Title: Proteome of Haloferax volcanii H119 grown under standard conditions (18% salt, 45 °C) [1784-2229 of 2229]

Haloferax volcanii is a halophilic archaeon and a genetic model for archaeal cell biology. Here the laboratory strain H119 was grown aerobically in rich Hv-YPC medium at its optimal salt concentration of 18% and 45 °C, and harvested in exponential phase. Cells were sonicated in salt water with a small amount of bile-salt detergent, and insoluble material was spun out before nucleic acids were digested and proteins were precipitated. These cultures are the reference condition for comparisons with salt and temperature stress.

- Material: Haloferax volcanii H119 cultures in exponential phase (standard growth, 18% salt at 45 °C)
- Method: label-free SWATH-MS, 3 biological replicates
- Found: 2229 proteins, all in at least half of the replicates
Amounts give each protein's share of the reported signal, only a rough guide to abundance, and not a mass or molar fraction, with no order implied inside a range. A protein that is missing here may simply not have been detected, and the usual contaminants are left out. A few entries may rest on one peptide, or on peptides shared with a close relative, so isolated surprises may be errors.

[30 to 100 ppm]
- aroD2 – 3-dehydroquinate dehydratase
- ddfA – Disk-determining factor A
- fdx – ferredoxin (2Fe-2S)
- ferC – ferredoxin (4Fe-4S)
- htr38 – transducer protein Htr38
- HVO_0605 – IclR family transcription regulator
- HVO_1280 – major facilitator superfamily transport protein
- HVO_1476 – DUF7961 domain-containing protein
- HVO_1739 – Uncharacterized protein
- HVO_2165 – ABC-type transport system permease protein
- HVO_2254 – Uncharacterized protein
- HVO_2267 – Uncharacterized protein
- HVO_2307 – HAD superfamily hydrolase
- HVO_2590 – probable oxidoreductase (short-chain dehydrogenase family)
- HVO_2640 – Actinobacteria/chloroflexi VLRF1 release factor domain-containing protein
- HVO_2664 – probable S-adenosylmethionine-dependent methyltransferase
- HVO_A0273 – ThuA family protein
- HVO_A0546 – probable oxidoreductase (short-chain dehydrogenase family)
- HVO_A0589 – HxlR family transcription regulator
- HVO_B0097 – dihydrodipicolinate synthase family protein
- HVO_B0255 – IclR family transcription regulator
- paaB – 1,2-phenylacetyl-CoA epoxidase subunit B
- pibD – prepilin/preflagellin peptidase
- purK – 5-(carboxyamino)imidazole ribonucleotide synthase
- ridA2 – enamine/imine deaminase
- tbp1 – TATA-box-binding protein 1
- tbp3 – TATA-binding transcription initiation factor

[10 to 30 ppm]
- aacC – aminoglycoside N3'-acetyltransferase
- act1 – acyl-CoA thioester hydrolase
- agl15 – Probable low-salt glycan biosynthesis flippase Agl15
- aglR – Probable flippase AglR
- agsA – probable archaetidylglycerolphosphate synthase
- aldY3 – aldehyde dehydrogenase
- amaB3 – amidase (hydantoinase/carbamoylase family)
- arsC – arsenate reductase (glutaredoxin)
- basB – chemotactic signal transduction system periplasmic substrate-binding protein BasB
- bioY – biotin transport protein BioY
- boa2 – HTH-10 family transcription regulator
- boa6 – HTH-10 family transcription regulator
- cbaD – ba3-type terminal oxidase subunit CbaD
- cgi121 – KEOPS complex subunit Cgi121
- cheB – protein-glutamate methylesterase CheB
- cheY – response regulator CheY
- cmi4 – conditioned medium-induced protein 4
- cre1 – creatininase
- cydA – cytochrome bd ubiquinol oxidase subunit I
- dppB2 – ABC-type transport system permease protein (probable substrate dipeptide/oligopeptide)
- dppC2 – ABC-type transport system permease protein (probable substrate dipeptide/oligopeptide)
- flgA1 – Flagellin A1
- glpB2 – glycerol-3-phosphate dehydrogenase subunit B
- gpdA2 – Anaerobic glycerol-3-phosphate dehydrogenase subunit A2
- hcpH – halocyanin
- hel308b – ATP-dependent DNA helicase Hel308b
- hsp20B – Hsp20-type molecular chaperone
- HVO_0085 – GlnK-type ammonia transport regulator
- HVO_0096 – arNOG08307 family NADH-binding domain protein
- HVO_0099 – helicase domain protein
- HVO_0113 – probable phosphatase (histidine phosphatase family protein)
- HVO_0129 – DUF307 family protein
- HVO_0183 – DUF165 family protein
- HVO_0184 – CopG domain protein
- HVO_0188 – START domain protein
- HVO_0237 – UPF0761 family protein
- HVO_0284 – cupin 2 barrel domain protein
- HVO_0289 – Helicase
- HVO_0290 – CopG domain protein
- HVO_0298 – TRAM domain protein
- HVO_0302 – DUF373 family protein
- HVO_0379B – Uncharacterized protein
- HVO_0395 – WD40/YVTN domain protein
- HVO_0398 – MarR family transcriptional regulator
- HVO_0463A – Uncharacterized protein
- HVO_0483 – ATP-grasp fold protein
- HVO_0488 – HTH domain protein
- HVO_0505 – Uncharacterized protein
- HVO_0574 – probable S-adenosylmethionine-dependent methyltransferase
- HVO_0604 – GalE family epimerase/dehydratase
- HVO_0606 – MenG family protein
- HVO_0626 – Uncharacterized protein
- HVO_0643 – Uncharacterized protein
- HVO_0645 – DUF192 family protein
- HVO_0705 – GtrA family protein
- HVO_0720 – small CPxCG-related zinc finger protein
- HVO_0722 – DUF457 family protein
- HVO_0727 – rhomboid family protein
- HVO_0761 – Uncharacterized protein
- HVO_0763 – DoxX domain protein
- HVO_0796 – ABC-type transport system periplasmic substrate-binding protein (probable substrate iron/cobalamin)
- HVO_0805 – DUF7312 domain-containing protein
- HVO_0808 – DUF7979 domain-containing protein
- HVO_0810 – TVP38/TMEM64 family protein
- HVO_0820 – Gdt1 family protein
- HVO_0827 – MTH865 family protein
- HVO_0855 – HTH domain protein
- HVO_0908 – Cox cluster protein
- HVO_0932 – UspA domain protein
- HVO_0938 – UspA domain protein
- HVO_1004 – Uncharacterized protein
- HVO_1021 – probable carbon-nitrogen hydrolase
- HVO_1059 – START domain protein
- HVO_1071 – Uncharacterized protein
- HVO_1103 – DUF7847 domain-containing protein
- HVO_1130 – Uncharacterized protein
- HVO_1150 – IS200-type transposase HfIRS11
- HVO_1208 – Uncharacterized protein
- HVO_1232 – putative AhpD family alkylhydroperoxidase
- HVO_1247 – NUDIX family hydrolase
- HVO_1248 – DUF1918 family protein
- HVO_1256 – DUF58 domain-containing protein
- HVO_1260 – von Willebrand factor type A domain protein
- HVO_1261 – Aerotolerance regulator N-terminal domain-containing protein
- HVO_1263 – DUF304 domain protein
- HVO_1274 – Uncharacterized protein
- HVO_1330 – DUF7509 domain-containing protein
- HVO_1355 – UPF0058 family protein
- HVO_1365 – rhodanese domain protein / beta-lactamase domain protein
- HVO_1369 – DUF124 family protein
- HVO_1405 – DUF7960 domain-containing protein
- HVO_1432 – homolog to virus structural protein HRPV1-VP3
- HVO_1433 – homolog to pHK2-
- HVO_1440 – Uncharacterized protein
- HVO_1475 – probable rRNA methyltransferase
- HVO_1512 – Uncharacterized protein
- HVO_1599 – Uncharacterized protein
- HVO_1632 – alpha/beta hydrolase fold protein
- HVO_1642 – Uncharacterized protein
- HVO_1677 – small CPxCG-related zinc finger protein
- HVO_1679 – UPF0058 family protein
- HVO_1701 – DUF123 domain protein
- HVO_1715 – probable S-adenosylmethionine-dependent methyltransferase
- HVO_1737 – DUF790 family protein
- HVO_1754 – DUF8073 domain-containing protein
- HVO_1764 – Uncharacterized protein
- HVO_1792A – DUF7967 domain-containing protein
- HVO_1797 – beta-lactamase domain protein
- HVO_1815 – homolog to lipoate-protein ligase
- HVO_1819 – Uncharacterized protein
- HVO_1841A – death-on-curing family protein
- HVO_1862 – M50 family metalloprotease
- HVO_1886 – Probable anion import ATP-binding protein HVO_1886
- HVO_1922 – DUF1486 family protein
- HVO_1926 – SIMPL domain protein
- HVO_1944 – Transmembrane glycoprotein / HTH domain protein
- HVO_1950 – Uncharacterized protein
- HVO_1980 – DMT superfamily transport protein
- HVO_2002 – ArsR family transcription regulator
- HVO_2006 – Secreted glycoprotein
- HVO_2012 – receiver box response regulator
- HVO_2024 – Uncharacterized protein
- HVO_2035 – TrmB family transcription regulator
- HVO_2038 – ABC-type transport system periplasmic substrate-binding protein
- HVO_2084 – ABC-type transport system permease protein (probable substrate macrolides)
- HVO_2089 – DUF8160 domain-containing protein
- HVO_2104 – phosphotransferase system component IIB
- HVO_2110 – IclR family transcription regulator
- HVO_2120 – Sialidase domain-containing protein
- HVO_2170 – DUF8163 domain-containing protein
- HVO_2186 – DICT domain protein
- HVO_2354 – Uncharacterized protein
- HVO_2355 – homolog to sodium/calcium antiporter
- HVO_2410 – UPF0753 family protein
- HVO_2418 – Secreted glycoprotein
- HVO_2468 – probable oxidoreductase (short-chain dehydrogenase family)
- HVO_2505 – Desampylase
- HVO_2571 – UPF0761 family protein
- HVO_2574 – Uncharacterized protein
- HVO_2584 – Uncharacterized protein
- HVO_2592 – thioredoxin domain protein
- HVO_2604 – GNAT family acetyltransferase
- HVO_2659 – probable tautomerase
- HVO_2676 – HesB/IscA family iron-sulfur cluster assembly accessory protein
- HVO_2689 – Uncharacterized protein
- HVO_2711 – DoxX domain protein
- HVO_2714 – DUF7969 domain-containing protein
- HVO_2771 – Glyoxalase domain protein
- HVO_2806 – HTH domain protein
- HVO_2833 – ArsR family transcription regulator
- HVO_2838 – receiver box response regulator
- HVO_2853 – DUF309 family protein
- HVO_2863 – DUF211 family protein
- HVO_2874 – GNAT family acetyltransferase
- HVO_2882 – DUF4013 family protein
- HVO_2884 – Uncharacterized protein
- HVO_2894 – HTH-10 family transcription regulator
- HVO_2982 – small CPxCG-related zinc finger protein
- HVO_2996 – transport protein (probable substrate phosphate/sulfate)
- HVO_3001 – ABC-type transport system permease protein
- HVO_A0010 – DUF2204 family protein
- HVO_A0011 – ArsR family transcription regulator
- HVO_A0071 – UPF0361 family protein
- HVO_A0073 – DUF8139 domain-containing protein
- HVO_A0085 – Nucleoside transporter/FeoB GTPase Gate domain-containing protein
- HVO_A0097A – acyl-CoA synthetase
- HVO_A0126 – XerC/D-like integrase
- HVO_A0162 – MATE efflux family protein
- HVO_A0179 – Uncharacterized protein
- HVO_A0189 – Uncharacterized protein
- HVO_A0242 – Uncharacterized protein
- HVO_A0291 – Uncharacterized protein
- HVO_A0296 – probable oxidoreductase (short-chain dehydrogenase family)
- HVO_A0330 – GFO family oxidoreductase
- HVO_A0369 – CopG domain protein
- HVO_A0432 – SHOCT domain-containing protein
- HVO_A0440 – DUF790 family protein
- HVO_A0499 – Uncharacterized protein
- HVO_A0541 – ABC-type transport system periplasmic substrate-binding protein
- HVO_A0565 – major facilitator superfamily transport protein
- HVO_A0590 – Uncharacterized protein
- HVO_A0591 – DICT domain protein
- HVO_A0605 – F420-dependent NADP oxidoreductase family protein
- HVO_A0629 – sensor box histidine kinase
- HVO_B0002 – peptidase M20 family protein (homolog to succinyl-diaminopimelate desuccinylase)
- HVO_B0003 – DUF336 family protein
- HVO_B0020 – HTH-10 family transcription regulator
- HVO_B0031 – probable oxidoreductase (short-chain dehydrogenase family)
- HVO_B0119 – IclR family transcription regulator
- HVO_B0127 – oxidoreductase (luciferase family protein)
- HVO_B0136 – alpha/beta hydrolase fold protein
- HVO_B0140 – PQQ repeat protein
- HVO_B0141 – PQQ repeat protein
- HVO_B0142 – ARM/HEAT repeat protein
- HVO_B0148 – HTH-10 family transcription regulator
- HVO_B0197 – ABC-type transport system permease protein
- HVO_B0201 – IclR family transcription regulator
- HVO_B0208 – YfiH family protein
- HVO_B0211 – TatD domain protein
- HVO_B0257 – pyridoxal phosphate-dependent aminotransferase
- HVO_B0261 – pyridoxal phosphate-dependent aminotransferase
- HVO_B0283 – HTH-10 family transcription regulator
- HVO_B0320 – IclR family transcription regulator
- HVO_B0340 – ThuA family protein
- HVO_B0344 – UspA domain protein
- HVO_B0358 – Uncharacterized protein
- HVO_C0003 – Uncharacterized protein
- HVO_C0029 – PIN domain protein
- HVO_C0038 – Uncharacterized protein
- HVO_C0041 – Uncharacterized protein
- HVO_C0044 – PLD domain protein
- HVO_C0045 – HNH nuclease domain-containing protein
- HVO_C0060 – CopG domain protein
- hyuE – hydantoin racemase
- iucB – probable N4-hydroxy-1-aminopropane
- kdgA2 – 2-dehydro-3-deoxy-phosphogluconate aldolase, bacterial-type
- mpcT – transducer protein MpcT
- mptD – dihydroneopterin aldolase, archaeal-type
- mptE – 6-hydroxymethyl-7,8-dihydropterin pyrophosphokinase MptE
- mrr – probable Mrr family endonuclease
- mscS2 – mechanosensitive channel protein MscS
- nadB – L-aspartate oxidase
- nhaC1 – probable NhaC-type sodium/proton antiporter
- nhaC2 – probable NhaC-type sodium/proton antiporter
- nosY – ABC-type transport system permease protein (probable substrate copper)
- nuoCD2 – NADH dehydrogenase-like complex subunit CD
- orc4 – Orc1-type DNA replication protein
- paaK – phenylacetyl-coenzyme A ligase
- pabA – aminodeoxychorismate synthase component 2
- pat2 – GNAT family acetyltransferase Pat2
- pcc1 – KEOPS complex subunit Pcc1
- pchA1 – ion channel pore / TrkA domain protein
- pepQ2 – probable Xaa-Pro dipeptidase
- phzF1 – PhzF family protein
- phzF2 – PhzF family protein
- pilA2 – pilin PilA
- polD1 – DNA-directed DNA polymerase D exonuclease subunit DP1
- pstA1 – ABC-type transport system permease protein (probable substrate phosphate)
- pstC1 – ABC-type transport system permease protein (probable substrate phosphate)
- rdfA – Rod-determining factor A
- ribL – FAD synthase
- rnhB – ribonuclease H, type 2
- rnp1 – ribonuclease P protein component 1
- rpoH – DNA-directed RNA polymerase subunit H
- rps28e – 30S ribosomal protein S28e
- scpA – chromosome segregation and condensation protein ScpA
- serA4 – probable D-2-hydroxyacid dehydrogenase
- sirC – precorrin-2 oxidase / ferrochelatase
- sod2 – Superoxide dismutase [Mn] 2
- speE – spermine/spermidine synthase family protein
- suk – sugar kinase
- tef1b – translation elongation factor aEF-1 beta subunit
- tenA1 – thiamine biosynthesis/salvage protein TenA
- tfb2 – Transcription initiation factor IIB 2
- tiaS – tRNA(Ile2) 2-agmatinylcytidine synthetase TiaS
- tif2Ba – translation initiation factor aIF-2B alpha subunit
- tpiA2 – triosephosphate isomerase
- trkA1 – TrkA domain protein
- trxA4 – thioredoxin
- trxA8 – thioredoxin
- tsgA13 – Putative ABC transporter glucose-binding protein TsgA13
- tsgA2 – ABC-type transport system periplasmic substrate-binding protein (probable substrate sugar)
- tsgA8 – ABC-type transport system periplasmic substrate-binding protein (probable substrate sugar)
- tsgA9 – ABC-type transport system periplasmic substrate-binding protein (probable substrate sugar)
- tsgB12 – ABC-type transport system permease protein (probable substrate sugar)
- tsgB3 – ABC-type transport system permease protein (probable substrate sugar)
- tsgC12 – ABC-type transport system permease protein (probable substrate sugar)
- tsgD9 – ABC-type transport system ATP-binding protein (probable substrate sugar)
- uraA1 – xanthine/uracil permease family transport protein
- xacD – D-xylonate dehydratase
- xacE – Probable 2-keto-3-deoxyxylonate dehydratase
- znuA2 – ABC-type transport system periplasmic substrate-binding protein (probable substrate zinc)

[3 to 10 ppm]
- aldH4 – aldehyde dehydrogenase
- atpD2 – A-type ATP synthase subunit D
- bcp3 – homolog to peroxiredoxin
- bluB – 5,6-dimethylbenzimidazole synthase BluB
- boa1 – HTH-10 family transcription regulator
- cas1 – CRISPR-associated endonuclease Cas1
- cbaA – ba3-type terminal oxidase subunit I
- cbiZ – adenosylcobinamide amidohydrolase
- cdd – cytidine deaminase
- cheC – taxis cluster protein CheC
- cheR – protein-glutamate
- crtB – phytoene synthase
- cspA2 – cold shock protein
- cyc2 – cytochrome P450
- dppB11 – ABC-type transport system permease protein (probable substrate dipeptide/oligopeptide)
- dppDF7 – ABC-type transport system ATP-binding protein (probable substrate dipeptide/oligopeptide)
- dppF9 – ABC-type transport system ATP-binding protein (probable substrate dipeptide/oligopeptide)
- dsa2 – dihydrolipoamide S-acyltransferase
- fbp1 – fructose-1,6-bisphosphatase
- fdh – formaldehyde dehydrogenase
- glyA2 – serine hydroxymethyltransferase
- hcpB – halocyanin
- hcpD – halocyanin
- hisI – phosphoribosyl-AMP cyclohydrolase
- HVO_0181 – Uncharacterized protein
- HVO_0221 – Uncharacterized protein
- HVO_0246 – ArsR family transcription regulator
- HVO_0338 – cro/C1 family transcription regulator
- HVO_0379A – Uncharacterized protein
- HVO_0440 – Integral membrane protein
- HVO_0598 – DUF8116 domain-containing protein
- HVO_0650 – DUF3194 family protein
- HVO_0714 – homolog to sodium/calcium antiporter
- HVO_0821 – LysE family transport protein
- HVO_0909 – Cox cluster protein
- HVO_1005 – ABC-type transport system permease protein
- HVO_1035 – TIGR04206 family protein
- HVO_1040 – DnaJ domain protein
- HVO_1107 – DUF1119 family protein
- HVO_1141 – PadR family transcription regulator
- HVO_1197 – RIO-type protein kinase domain protein
- HVO_1258 – Uncharacterized protein
- HVO_1264 – DUF304 domain protein
- HVO_1339 – Uncharacterized protein
- HVO_1397 – histidine kinase
- HVO_1441 – ABC-type transport system permease protein
- HVO_1486 – MOSC domain protein
- HVO_1514 – Uncharacterized protein
- HVO_1542 – DUF7973 domain-containing protein
- HVO_1610 – DUF583 family protein
- HVO_1712 – START domain protein
- HVO_1724 – Uncharacterized protein
- HVO_1780 – HTH domain protein
- HVO_1785 – Uncharacterized protein
- HVO_1810 – PaaI family protein
- HVO_1811 – sensor box histidine kinase
- HVO_1832 – MATE efflux family protein
- HVO_1848A – small CPxCG-related zinc finger protein
- HVO_1905 – beta-lactamase domain protein
- HVO_1945 – DUF7096 domain-containing protein
- HVO_2021 – Uncharacterized protein
- HVO_2045 – MarR family transcriptional regulator
- HVO_2066 – CARDB domain-containing protein
- HVO_2085 – UbiA prenyltransferase domain protein
- HVO_2218 – Ferredoxin
- HVO_2284A – Uncharacterized protein
- HVO_2335 – DUF1405 family protein
- HVO_2359 – Uncharacterized protein
- HVO_2415 – DUF88 domain protein
- HVO_2575 – homolog to translation elongation factor aEF-1 alpha subunit
- HVO_2621A – small CPxCG-related zinc finger protein
- HVO_2628 – GHMP family kinase (homolog to beta-ribofuranosylaminobenzene 5'-phosphate synthase)
- HVO_2682 – dodecin
- HVO_2751 – Glycine zipper-like domain-containing protein
- HVO_2868 – Uncharacterized protein
- HVO_2881 – DUF4013 family protein
- HVO_A0095 – amidohydrolase domain protein
- HVO_A0115 – Uncharacterized protein
- HVO_A0135 – HTH domain protein
- HVO_A0229 – CBS domain protein
- HVO_A0243 – Uncharacterized protein
- HVO_A0306 – pyridoxal phosphate-dependent aminotransferase
- HVO_A0322 – ABC-type transport system permease protein
- HVO_A0323 – ABC-type transport system ATP-binding protein
- HVO_A0324 – DUF8130 domain-containing protein
- HVO_A0332 – IclR family transcription regulator
- HVO_A0346 – XerC/D-like integrase
- HVO_A0438 – DUF3368 domain-containing protein
- HVO_A0459 – Uncharacterized protein
- HVO_A0471 – alpha/beta hydrolase fold protein
- HVO_A0517 – luciferase-type oxidoreductase
- HVO_A0520 – PaaI family protein
- HVO_A0587 – receiver/sensor box protein
- HVO_A0626 – C2H2-type domain-containing protein
- HVO_B0007 – HTH-10 family transcription regulator
- HVO_B0025 – oxidoreductase (homolog to zinc-containing alcohol dehydrogenase)
- HVO_B0065 – thioredoxin domain protein
- HVO_B0213 – myo-inositol-1-phosphate synthase
- HVO_B0273 – sensor box histidine kinase
- HVO_B0301 – 2-oxo-4-hydroxy-4-carboxy-5-ureidoimidazoline decarboxylase
- HVO_B0333 – GFO family oxidoreductase
- HVO_B0346 – homolog to mandelate racemase / homolog to muconate lactonizing enzyme
- HVO_B0353 – probable carbon-nitrogen hydrolase
- hyuA3 – N-methylhydantoinase (ATP-hydrolyzing) A
- livJ6 – ABC-type transport system periplasmic substrate-binding protein (probable substrate branched-chain amino acids)
- malG – ABC-type transport system permease protein (probable substrate maltose)
- metXA – Homoserine O-acetyltransferase
- moaC – probable cyclic pyranopterin monophosphate synthase accessory protein
- mobA – molybdenum cofactor guanylyltransferase
- mrpG – Mrp-type sodium/proton antiporter system subunit G
- msrB – peptide methionine sulfoxide reductase MsrB (R-form specific)
- nhaC4 – probable NhaC-type sodium/proton antiporter
- nuoK – NADH dehydrogenase-like complex subunit K
- nusA – transcription elongation factor NusA
- pilC3 – type IV pilus biogenesis complex membrane subunit
- purE – N5-carboxyaminoimidazole ribonucleotide mutase
- rad25a – DNA repair helicase Rad25
- ridA4 – enamine/imine deaminase
- sfsA – SfsA family DNA-binding protein
- speB – agmatinase
- tatCo – Sec-independent protein translocase protein TatCo
- tfs2 – transcription elongation factor TFS
- thiP – ABC-type transport system permease protein (probable substrate thiamine)
- tsgD8 – ABC-type transport system ATP-binding protein (probable substrate sugar)
- ugpB – ABC-type transport system periplasmic substrate-binding protein (probable substrate glycerol-3-phosphate)
- uraA3 – xanthine/uracil permease family transport protein
- zim – CTAG modification methylase

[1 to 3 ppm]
- basT – transducer protein BasT
- hcpG – halocyanin
- HVO_0793 – Small CPxCG-related zinc finger protein
- HVO_0912 – TIGR04206 family protein
- HVO_0962 – HTH domain protein
- HVO_1428 – homolog to pHK2-
- HVO_1583 – DUF8142 domain-containing protein
- HVO_1664 – cyclin domain protein
- HVO_2114 – homolog to 4-hydroxy-tetrahydrodipicolinate synthase
- HVO_2241 – Uncharacterized protein
- HVO_2482 – HD family hydrolase
- HVO_2517 – TVP38/TMEM64 family protein
- HVO_2644 – HTH domain protein
- HVO_2670 – FAD-dependent oxidoreductase (GlcD/DLD_GlcF/GlpC domain fusion protein)
- HVO_2890 – DUF649 family protein
- HVO_A0176 – ABC-type transport system permease protein
- narB2 – Rieske-type [2Fe-2S] iron-sulfur protein
- uraA2 – xanthine/uracil permease family transport protein

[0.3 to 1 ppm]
- HVO_3003 – DUF7967 domain-containing protein
- sdhC – succinate dehydrogenase subunit C